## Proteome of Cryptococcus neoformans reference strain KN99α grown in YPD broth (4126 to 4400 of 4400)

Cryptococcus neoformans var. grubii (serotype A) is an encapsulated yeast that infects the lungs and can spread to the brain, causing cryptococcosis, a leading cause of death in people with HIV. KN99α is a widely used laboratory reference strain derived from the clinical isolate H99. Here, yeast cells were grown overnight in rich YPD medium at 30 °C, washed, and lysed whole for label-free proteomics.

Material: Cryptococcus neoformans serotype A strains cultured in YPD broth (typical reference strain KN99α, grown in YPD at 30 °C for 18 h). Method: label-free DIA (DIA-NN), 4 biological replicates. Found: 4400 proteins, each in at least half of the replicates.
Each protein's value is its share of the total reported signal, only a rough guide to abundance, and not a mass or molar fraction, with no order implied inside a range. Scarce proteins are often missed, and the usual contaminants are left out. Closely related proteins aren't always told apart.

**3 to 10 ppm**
- CNAG_01573 (Chromatin assembly factor 1 subunit A)
- CNAG_02114 (Pali-domain-containing protein)
- CNAG_02116 (Arf/Sar family protein)
- CNAG_03044 (HD/PDEase domain-containing protein)
- CNAG_03406 (Compass component spp1)
- CNAG_04155 (Small nuclear ribonucleoprotein E)
- CNAG_04352 (Zinc-finger protein)
- CNAG_04804 (Uncharacterized protein)
- CNAG_05784 (Uncharacterized protein)

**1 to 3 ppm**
- ALG14 (UDP-N-acetylglucosamine transferase subunit ALG14)
- CHS5 (Chitin synthase 5)
- CHS8 (Chitin synthase 8)
- CNAG_00039 (C2H2-type domain-containing protein)
- CNAG_00051 (SANT domain-containing protein)
- CNAG_00066 (Membrane protein)
- CNAG_00095 (RNA polymerase II assembly factor Rtp1 C-terminal domain-containing protein)
- CNAG_00285 (Zn(2)-C6 fungal-type domain-containing protein)
- CNAG_00357 (Ribonuclease H)
- CNAG_00405 (STE/STE20/YSK protein kinase)
- CNAG_00428 (ICE2 family protein)
- CNAG_00440 (RNA polymerase II holoenzyme cyclin-like subunit)
- CNAG_00451 (Cytoplasmic protein)
- CNAG_00460 (BHLH domain-containing protein)
- CNAG_00566 (DNA ligase 1)
- CNAG_00571 (GAR domain-containing protein)
- CNAG_00609 (Integral membrane bound transporter domain-containing protein)
- CNAG_00625 (ARF guanyl-nucleotide exchange factor)
- CNAG_00667 (Uncharacterized protein)
- CNAG_00679 (Uncharacterized protein)
- CNAG_00698 (Uncharacterized protein)
- CNAG_00723 (Uncharacterized protein)
- CNAG_00737 (C2 NT-type domain-containing protein)
- CNAG_00807 (RING-type domain-containing protein)
- CNAG_00909 (Phosphopantothenoylcysteine decarboxylase)
- CNAG_00928 (Peptidase)
- CNAG_00983 (Rab-GAP TBC domain-containing protein)
- CNAG_01016 (Vacuolar membrane protein)
- CNAG_01084 (E2 ubiquitin-conjugating enzyme)
- CNAG_01234 (Spore wall assembly-associated protein)
- CNAG_01258 (DH domain-containing protein)
- CNAG_01290 (GSKIP domain-containing protein)
- CNAG_01322 (WHIM1 domain-containing protein)
- CNAG_01353 (Coilin)
- CNAG_01371 (RGS domain-containing protein)
- CNAG_01388 (Uncharacterized protein)
- CNAG_01392 (Uncharacterized protein)
- CNAG_01472 (Endoplasmic reticulum protein)
- CNAG_01533 (Rho GTPase activator)
- CNAG_01541 (6-phosphogluconolactonase)
- CNAG_01546 (peptide chain release factor N(5)-glutamine methyltransferase)
- CNAG_01566 (Gamma-tubulin complex component 3)
- CNAG_01595 (DNA replication regulator SLD2)
- CNAG_01602 (IQ domain-containing calmodulin-binding protein)
- CNAG_01625 (Uncharacterized protein)
- CNAG_01642 (MutS protein homolog 3)
- CNAG_01701 (Integral membrane protein)
- CNAG_01739 (RING-type domain-containing protein)
- CNAG_01741 (CBF1-interacting co-repressor CIR N-terminal domain-containing protein)
- CNAG_01773 (Beclin 1)
- CNAG_01795 (BCAS3 WD40 domain-containing protein)
- CNAG_01814 (Uncharacterized protein)
- CNAG_01815 (Uncharacterized protein)
- CNAG_01825 (Mediator of RNA polymerase II transcription subunit 8)
- CNAG_01869 (J domain-containing protein)
- CNAG_02089 (Uncharacterized protein)
- CNAG_02101 (DUF1764-domain-containing protein)
- CNAG_02264 (AFG1-family ATPase)
- CNAG_02283 (glucan 1,4-alpha-glucosidase)
- CNAG_02374 (Spindle pole body component)
- CNAG_02385 (DNA primase)
- CNAG_02387 (Velvet domain-containing protein)
- CNAG_02408 (SAGA-associated factor 11)
- CNAG_02454 (H/ACA ribonucleoprotein complex non-core subunit NAF1)
- CNAG_02561 (Spermine transporter)
- CNAG_02606 (Uncharacterized protein)
- CNAG_02680 (non-specific serine/threonine protein kinase)
- CNAG_02688 (Opioid growth factor receptor (OGFr) conserved domain-containing protein)
- CNAG_02713 (Uncharacterized protein)
- CNAG_02765 (3-hydroxyisobutyrate dehydrogenase)
- CNAG_02820 (Serine/threonine protein kinase)
- CNAG_02845 (Metallo-beta-lactamase domain-containing protein)
- CNAG_02861 (Histidinol-phosphatase)
- CNAG_02893 (Uncharacterized protein)
- CNAG_02894 (Uncharacterized protein)
- CNAG_02934 (Uncharacterized protein)
- CNAG_02992 (Actin cross-linking protein)
- CNAG_03008 (Mediator of RNA polymerase II transcription subunit 19)
- CNAG_03057 (SAP domain-containing protein)
- CNAG_03060 (Multiple drug resistance protein)
- CNAG_03241 (Uncharacterized protein)
- CNAG_03354 (Ribosome biogenesis protein SLX9)
- CNAG_03374 (DNA replication complex GINS protein PSF1)
- CNAG_03377 (Uncharacterized protein)
- CNAG_03401 (GATA-type domain-containing protein)
- CNAG_03434 (Solute carrier family 45, member 1/2/4)
- CNAG_03484 (Kinetochore protein Mis13/DSN1)
- CNAG_03487 (DNAJ domain-containing protein)
- CNAG_03496 (HbrB-domain-containing protein)
- CNAG_03524 (Transmembrane receptor)
- CNAG_03550 (Zinc finger HIT domain-containing protein 1)
- CNAG_03562 (D-amino-acid oxidase)
- CNAG_03583 (histone acetyltransferase)
- CNAG_03659 (DNA replication regulator DPB11)
- CNAG_03662 (Uncharacterized protein)
- CNAG_03683 (Short-chain dehydrogenase/reductase SDR)
- CNAG_03698 (E3 ubiquitin-protein ligase UBR7)
- CNAG_03763 (IQ domain-containing GTPase activating protein)
- CNAG_03859 (Transcriptional regulator Medusa)
- CNAG_03913 (AN1-type domain-containing protein)
- CNAG_04115 (Uncharacterized protein)
- CNAG_04150 (Myosin-binding domain-containing protein)
- CNAG_04178 (HMG box domain-containing protein)
- CNAG_04181 (RNA-binding domain-containing protein, X-linked 2)
- CNAG_04217 (Phosphoenolpyruvate carboxykinase (ATP))
- CNAG_04240 (Cysteine-rich PDZ-binding protein)
- CNAG_04252 (UDENN domain-containing protein)
- CNAG_04275 (Metalloendopeptidase)
- CNAG_04302 (NUDE domain-containing protein)
- CNAG_04329 (Uncharacterized protein)
- CNAG_04336 (Probable RNA-binding protein 18)
- CNAG_04355 (MYND-type domain-containing protein)
- CNAG_04381 (General transcription and DNA repair factor IIH)
- CNAG_04411 (Uncharacterized protein)
- CNAG_04470 (Haloacid dehalogenase, type II)
- CNAG_04473 (Zn(2)-C6 fungal-type domain-containing protein)
- CNAG_04515 (Uncharacterized protein)
- CNAG_04522 (Phospholipid/glycerol acyltransferase domain-containing protein)
- CNAG_04545 (CTD kinase subunit gamma)
- CNAG_04575 (G2/mitotic-specific cyclin 1/2)
- CNAG_04682 (DNA replication complex GINS protein PSF3)
- CNAG_04686 (RNA polymerase II subunit B1 CTD phosphatase RPAP2 homolog)
- CNAG_04693 (Uncharacterized protein)
- CNAG_04719 (Solute carrier family 41)
- CNAG_04735 (Extracellular metalloproteinase)
- CNAG_04751 (EF-hand domain-containing protein)
- CNAG_04866 (NAD-dependent histone deacetylase SIR2)
- CNAG_04935 (Uncharacterized protein)
- CNAG_05039 (Rab-GAP TBC domain-containing protein)
- CNAG_05106 (Prokaryotic-type class I peptide chain release factors domain-containing protein)
- CNAG_05173 (DNA-3-methyladenine glycosylase II)
- CNAG_05180 (FHA domain-containing protein)
- CNAG_05190 (Abscisic acid G-protein coupled receptor-domain-containing protein)
- CNAG_05191 (SUN domain-containing protein)
- CNAG_05198 (DNA repair protein RAD7)
- CNAG_05261 (F-box domain-containing protein)
- CNAG_05290 (Transcription initiation protein SPT3)
- CNAG_05303 (Isocitrate lyase)
- CNAG_05306 (Protein phosphatase)
- CNAG_05380 (Zn(2)-C6 fungal-type domain-containing protein)
- CNAG_05405 (Mediator of RNA polymerase II transcription subunit 21)
- CNAG_05406 (Cell cycle arrest protein BUB2)
- CNAG_05429 (histone acetyltransferase)
- CNAG_05536 (S-adenosyl-L-methionine-dependent methyltransferase)
- CNAG_05545 (Bis(5'-adenosyl)-triphosphatase)
- CNAG_05605 (DEAD box family helicase)
- CNAG_05628 (DUF300-domain-containing protein)
- CNAG_05636 (Uncharacterized protein)
- CNAG_05684 (Transcriptional regulatory protein DEP1)
- CNAG_05704 (ESCRT-II complex subunit VPS22)
- CNAG_05769 (Cytoplasmic protein)
- CNAG_05773 (F-box and WD-40 domain-containing protein MET30)
- CNAG_05801 (Uncharacterized protein)
- CNAG_05819 (GLTSCR protein conserved domain-containing protein)
- CNAG_05834 (Receptor-activated Ca2+-permeable cation channel)
- CNAG_05864 (Uncharacterized protein)
- CNAG_05919 (Nitrogen permease regulator 3)
- CNAG_05934 (Translin)
- CNAG_06030 (Uncharacterized protein)
- CNAG_06128 (Mediator of RNA polymerase II transcription subunit 7)
- CNAG_06242 (High-affinity iron permease CaFTR1)
- CNAG_06280 (Nuclear protein)
- CNAG_06311 (Golgi apparatus membrane protein TVP38)
- CNAG_06324 (Zinc finger protein)
- CNAG_06339 (Zn(2)-C6 fungal-type domain-containing protein)
- CNAG_06383 (Cytoplasmic protein)
- CNAG_06425 (Fungal specific transcription factor)
- CNAG_06470 (Zinc finger FYVE domain-containing protein 19)
- CNAG_06551 (Carnitine O-acetyltransferase)
- CNAG_06569 (Membrane transporter)
- CNAG_06573 (Uncharacterized protein)
- CNAG_06697 (TTK protein kinase)
- CNAG_06780 (Fungal-type protein kinase domain-containing protein)
- CNAG_06809 (IKS protein kinase)
- CNAG_06852 (Transcriptional coactivator HFI1/ADA1)
- CNAG_06884 (MIT domain-containing protein)
- CNAG_06901 (UDP-N-acetylglucosamine--dolichyl-phosphate N-acetylglucosaminephosphotransferase)
- CNAG_06994 (Glycosyl transferase CAP10 domain-containing protein)
- CNAG_06999 (Alpha/beta hydrolase fold-3 domain-containing protein)
- CNAG_07311 (Compass component bre2)
- CNAG_07351 (PIN domain-containing protein)
- CNAG_07537 (Mitochondrial GTPase 1)
- CNAG_07599 (DNA mismatch repair protein PMS2)
- CNAG_07601 (Uncharacterized protein)
- CNAG_07686 (Topoisomerase 1-associated factor 1)
- CNAG_07692 (Nucleoside phosphatase)
- CNAG_07748 (tRNA (Uracil-5-)-methyltransferase TRM9)
- CNAG_07770 (ferric-chelate reductase (NADPH))
- CNAG_07818 (ATPase domain-containing protein)
- CNAG_07824 (Uncharacterized protein)
- CNAG_07940 (BZIP domain-containing protein)
- CNAG_07994 (SET domain-containing protein)
- CNAG_07996 (JmjC domain-containing protein)
- flc1 (TRP-like ion channel protein flc1)
- HOB1 (Homeobox domain-containing transcription factor HOB1)
- MDM34 (Mitochondrial distribution and morphology protein 34)
- VCX1 (Vacuolar calcium ion transporter)

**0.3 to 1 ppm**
- CNAG_00131 (Alcohol dehydrogenase)
- CNAG_00163 (General transcription factor 3C polypeptide 4)
- CNAG_00172 (Kinesin)
- CNAG_00346 (Type 1 phosphatases regulator)
- CNAG_00467 (Cytochrome b5 heme-binding domain-containing protein)
- CNAG_00515 (Mannitol dehydrogenase)
- CNAG_00547 (DH domain-containing protein)
- CNAG_00599 (Anion transporter)
- CNAG_00651 (ATP-binding cassette, subfamily D (ALD), peroxisomal long-chain fatty acid import protein)
- CNAG_00778 (Autophagy-related protein 13)
- CNAG_00837 (Cation efflux protein transmembrane domain-containing protein)
- CNAG_01065 (Uncharacterized protein)
- CNAG_01069 (Zn(2)-C6 fungal-type domain-containing protein)
- CNAG_01346 (Phosphoglycerate mutase)
- CNAG_01658 (Uncharacterized protein)
- CNAG_01956 (ditrans,polycis-polyprenyl diphosphate synthase [(2E,6E)-farnesyldiphosphate specific])
- CNAG_02024 (CLASP N-terminal domain-containing protein)
- CNAG_02039 (Integral membrane protein)
- CNAG_02045 (Acetoacetate-CoA ligase)
- CNAG_02164 (ZZ-type domain-containing protein)
- CNAG_02293 (Telomere replication protein EST3)
- CNAG_02406 (Cell division control protein 45)
- CNAG_02682 (DNA mismatch repair proteins mutS family domain-containing protein)
- CNAG_02784 (Methyltransferase)
- CNAG_02911 (Uncharacterized protein)
- CNAG_03018 (Nuclear protein)
- CNAG_03117 (BRCT domain-containing protein)
- CNAG_03188 (Histone-lysine N-methyltransferase, H3 lysine-36 specific)
- CNAG_03216 (CAMK protein kinase)
- CNAG_03304 (Uncharacterized protein)
- CNAG_03695 (Sugar phosphate transporter domain-containing protein)
- CNAG_03772 (Glucose transporter)
- CNAG_03851 (General transcription factor 3C polypeptide 5 (Transcription factor C subunit 1))
- CNAG_03855 (GPI mannosyltransferase 1)
- CNAG_03954 (Ribosomal RNA-processing protein 17)
- CNAG_04297 (Ribonuclease)
- CNAG_04389 (LYR motif-containing protein Cup1-like N-terminal domain-containing protein)
- CNAG_04512 (Spt20-like SEP domain-containing protein)
- CNAG_04603 (Chromosome segregation in meiosis protein)
- CNAG_04606 (F-box domain-containing protein)
- CNAG_04741 (Endosome protein)
- CNAG_04888 (F-box domain-containing protein)
- CNAG_05374 (Chromosome transmission fidelity protein 18)
- CNAG_05529 (FCP1 homology domain-containing protein)
- CNAG_05539 (ER transporter 6TM N-terminal domain-containing protein)
- CNAG_05577 (DUF747-domain-containing protein)
- CNAG_05622 ([histone H3]-trimethyl-L-lysine(9) demethylase)
- CNAG_05705 (Flavin reductase like domain-containing protein)
- CNAG_05719 (Rubisco LSMT substrate-binding domain-containing protein)
- CNAG_05740 (Protein farnesyltransferase subunit beta)
- CNAG_05790 (OPT family small oligopeptide transporter)
- CNAG_06027 (Aryl-alcohol dehydrogenase)
- CNAG_06058 (Protein DGCR14)
- CNAG_07027 (Protein SPT2)
- CNAG_07253 (JmjC domain-containing protein)
- CNAG_07478 (Uncharacterized protein)
- CNAG_07573 (DNA ligase)
- CNAG_07671 (Uncharacterized protein)
- CNAG_07672 (Uncharacterized protein)
- CNAG_07989 (Velvet domain-containing protein)

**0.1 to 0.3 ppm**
- CNAG_00158 (Glycosyltransferase)
- CNAG_00249 (HIT domain-containing protein)
- CNAG_00927 (Guanyl nucleotide binding protein)
- CNAG_02287 (Angiogenic factor with G patch and FHA domains 1)
- CNAG_02533 (Sensor domain-containing protein)
- CNAG_03915 (Uncharacterized protein)
- CNAG_04088 (Uncharacterized protein)
- CNAG_05450 (F-box domain-containing protein)

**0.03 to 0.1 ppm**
- CNAG_03932 (Cell cycle checkpoint protein)